**Pleurotus ostreatus Peptidase S53 domain-containing protein (PLEOSDRAFT_1077652)**

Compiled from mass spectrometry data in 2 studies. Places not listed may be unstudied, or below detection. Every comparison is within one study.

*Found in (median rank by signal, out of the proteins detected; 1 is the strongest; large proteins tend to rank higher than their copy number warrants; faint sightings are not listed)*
- cultured cells; #120 of 3500 (2 studies, 62 to 180)

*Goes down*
- xylose only vs glucose only as carbon source — Pleurotus ostreatus mycelium grown in submerged culture — 1.7-fold (n=2)
- 30% glucose/70% xylose vs glucose only as carbon source — Pleurotus ostreatus mycelium grown in submerged culture — 1.6-fold (n=2)